**Tmem119 Transmembrane protein 119, Mus musculus [Q8R138]**

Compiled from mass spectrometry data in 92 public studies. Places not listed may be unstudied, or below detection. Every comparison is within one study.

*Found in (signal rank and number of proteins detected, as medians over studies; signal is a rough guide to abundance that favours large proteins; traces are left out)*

* microglia  no. 420 of 6300 (7 studies, 97 to 810)
* lymph node fibroblastic reticular cells  no. 900 of 2800 (1 study)
* aorta  no. 1200 of 4600 (2 studies, 820 to 1600)
* muscle stem cells  no. 1800 of 6900 (1 study)
* embryo head  no. 1900 of 7400 (1 study)
* pre-B cells  no. 1300 of 3100 (1 study)
* NIH-3T3 cells  no. 2000 of 5800 (2 studies, 650 to 3300)
* skeletal muscle  no. 2300 of 7500 (2 studies, 2000 to 2700)
* pericytes  no. 1900 of 5000 (1 study)
* lung  no. 2500 of 7400 (8 studies, middle half 1600 to 3300)
* cerebral cortex  no. 2600 of 6900 (4 studies, 2200 to 3600)
* fibroblasts  no. 2900 of 7900 (1 study)
* C2C12 myotubes  no. 2100 of 3800 (3 studies, 1600 to 2400)
* kidney  no. 3000 of 6800 (5 studies, 2300 to 6100)
* thoracic aorta  no. 3300 of 7900 (1 study)
* hippocampus  no. 3100 of 6700 (4 studies, 2500 to 4100)
* colon  no. 3600 of 8800 (3 studies, 3500 to 4000)
* primary myoblasts  no. 2500 of 4100 (1 study)
* intestine  no. 3500 of 7800 (2 studies, 1900 to 5000)
* epididymal white adipose tissue  no. 3200 of 6700 (2 studies, 2500 to 4000)
* spinal cord macrophages  no. 3700 of 8400 (1 study)
* sciatic nerve  no. 3400 of 7000 (3 studies, 2300 to 3800)
* tenocytes  no. 3300 of 6200 (1 study)
* tendon  no. 2500 of 3600 (1 study)
* embryonic fibroblasts  no. 3400 of 6600 (10 studies, middle half 2400 to 4000)
* gonadal white adipocytes  no. 3700 of 7600 (1 study)
* CLU177 cells  no. 2700 of 4100 (1 study)
* liver  no. 3900 of 6700 (2 studies, 2300 to 5600)
* lung fibroblasts  no. 4100 of 7100 (1 study)
* skin fibroblasts  no. 3600 of 5400 (1 study)
* posterior presomitic mesoderm  no. 4300 of 7400 (1 study)
* ovary  no. 4200 of 6900 (2 studies, 4100 to 4400)
* cultured microglia  no. 4300 of 7000 (1 study)
* somites  no. 4700 of 7500 (1 study)
* anterior presomitic mesoderm  no. 4700 of 7500 (1 study)
* visceral adipose tissue  no. 5100 of 8700 (1 study)
* brain endothelial cells  no. 4800 of 7200 (1 study)
* brain  no. 5000 of 7500 (4 studies, 3800 to 6100)
* kidney glomerulus  no. 5900 of 8800 (1 study)
* subcutaneous adipose tissue  no. 6000 of 8700 (1 study)

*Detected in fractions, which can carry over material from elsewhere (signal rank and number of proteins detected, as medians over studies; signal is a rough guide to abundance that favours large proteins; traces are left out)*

* M1 myeloid leukemia cells, cell surface  no. 130 of 800 (1 study)
* E0771 LM2 cells, plasma membrane  no. 580 of 3300 (1 study)
* brain microvessels, microvascular fragments  no. 1100 of 9100 (1 study)
* lung, nuclear extract  no. 1200 of 7400 (1 study)

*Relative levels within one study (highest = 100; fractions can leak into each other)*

* microglia 100, cultured microglia 2
* sciatic nerve 100, dorsal root ganglion 39

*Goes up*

* trametinib plus nintedanib (3 days) vs untreated [secreted proteins in concentrated culture supernatant of mouse 9091 pancreatic cancer cells]: 2.5-fold (n=3)
* trametinib plus nintedanib (7 days) vs untreated [secreted proteins in concentrated culture supernatant of mouse 9091 pancreatic cancer cells]: 1.7-fold (n=3)
* leukemia with heterozygous mutant IL7R vs control pro/pre-B cells [sorted CD45-intermediate B220-intermediate IgM-negative pro- and pre-B cell precursors from bone marrow of mice]: quantified only in IL7R het leukemia (n=3)
* germline Ucp1 knockout vs wild type [brown adipose tissue of adult mice]: 1.4-fold (n=8)
* Zbed6 knockout vs wild type [C2C12 mouse myoblast cells]: 2.1-fold
* sepsis-associated acute kidney injury vs sepsis without kidney injury, both 24 h after LPS [kidney of adult male C57BL/6 mice]: 2.1-fold (n=6)
* ERK inhibitor (24 h) vs DMSO [primary myoblasts isolated from mouse gastrocnemius muscle and expanded in culture]: 3.5-fold (n=3)
* Pkp2 conditional knockout vs control [right ventricle of mice]: 1.7-fold (n=5)
* smooth muscle-specific LRP1 knockout vs wild type [superior mesenteric artery of 14-week-old mice]: 2.9-fold (n=4)
* hypoxia vs normoxia, wild type [murine T cells]: quantified only in WT hypoxia (n=4)

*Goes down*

* Compound 27 Elovl1 inhibitor (5 days) vs vehicle [cytoplasmic fraction of bone marrow cells from INR leukemic mice co-cultured with bone marrow endothelial cells]: 1.6-fold (n=3)
* Compound 27 Elovl1 inhibitor (7 days) vs vehicle [membrane fraction of bone marrow cells from INR leukemic mice co-cultured with bone marrow endothelial cells]: 2.3-fold (n=3)
* day 3 vs day 0 of reprogramming, CYLD-deficient [mouse embryonic fibroblasts and early iPSC colonies during reprogramming with Yamanaka factors]: 1.9-fold (n=3)
* 4 weeks vs 1 week of age [kidney of C57BL/6J mice]: 2.2-fold (n=10)
* bleomycin vs saline, in Vcan heterozygous mice [lung tissue of mice]: 1.8-fold (n=3)
* MARCH1 overexpression vs control vector [cell-surface proteins captured from mouse M1 myeloid leukemia cells]: 1.7-fold (n=5)
* low arginine vs normal arginine medium, both with GCN2iB [mouse MBEC4 brain microvascular endothelial cells]: 1.5-fold (n=3)
* day 21 vs day 7 of osteogenic differentiation [matrix vesicles isolated from extracellular matrix of MC3T3-E1 mouse osteoblast cultures]: 2.4-fold (n=3)
* APP NL-G-F knock-in vs wild type, 6 months old [CD11b-positive microglia isolated from cerebrum of mice]: 1.7-fold (n=3)
* APP NL-G-F knock-in vs wild type, 12 months old [CD11b-positive microglia isolated from cerebrum of mice]: 2.8-fold (n=3)
* siRNA knockdown vs negative control siRNA [cultured NG2-positive pericytes from mouse skin]: 2.3-fold (n=3)
* 24 h 2D culture of primary hepatocytes vs whole liver [primary hepatocytes isolated from liver of adult male C57BL/6NTac mice and 2D-cultured vs liver of adult male C57BL/6NTac mice]: quantified only in Liver (n=8)

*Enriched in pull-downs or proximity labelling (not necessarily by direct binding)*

* Anxa1-Cre APEX2 pull-down vs Cre-negative control, Lrrk2 G2019S vehicle [streptavidin pull-downs of APEX2-biotinylated proteins from the striatum of adult mice with Anxa1-Cre-targeted dopamine axons]: quantified only in G2019S vehicle (n=3)

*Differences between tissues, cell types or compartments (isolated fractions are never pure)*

* brain capillary fraction vs whole brain lysate [Mus musculus]: 7-fold higher (n=4)
* kidney vs liver, ZT4 [Mus musculus nuclear extract]: quantified only in Kidney ZT4 (n=3)
* kidney vs liver, ZT7 [Mus musculus nuclear extract]: quantified only in Kidney ZT7 (n=3)
* lung vs liver, ZT7 [Mus musculus nuclear extract]: quantified only in Lung ZT7 (n=3)
* lung vs liver, ZT10 [Mus musculus nuclear extract]: quantified only in Lung ZT10 (n=3)

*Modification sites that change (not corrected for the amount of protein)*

* S180 phosphorylation (Q8R138): TNF vs untreated, both insulin-stimulated [mouse 3T3-L1 adipocytes differentiated in culture]: 2-fold higher (n=4)
* S180 phosphorylation (Q8R138): TNF vs untreated, both unstimulated [mouse 3T3-L1 adipocytes differentiated in culture]: 2.3-fold higher (n=4)
* S208 phosphorylation (Q8R138): 32 °C vs 37 °C, both in 350 mOsm/l medium [quiescent primary lung fibroblasts from mice, grown to confluence in culture]: 1.4-fold lower (n=2)